# TREMBL:Q1RMK2 (Bos taurus) IGHM protein in Mus musculus [Q1RMK2]

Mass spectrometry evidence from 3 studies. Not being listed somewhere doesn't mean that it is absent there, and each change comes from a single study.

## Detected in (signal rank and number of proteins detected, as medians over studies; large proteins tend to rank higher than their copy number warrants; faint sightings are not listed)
* cancer-associated fibroblasts — #1900 of 5500 (1 study)
* pancreatic epithelial cells — #2300 of 5400 (1 study)
* muscle stem cells — #2800 of 6900 (1 study)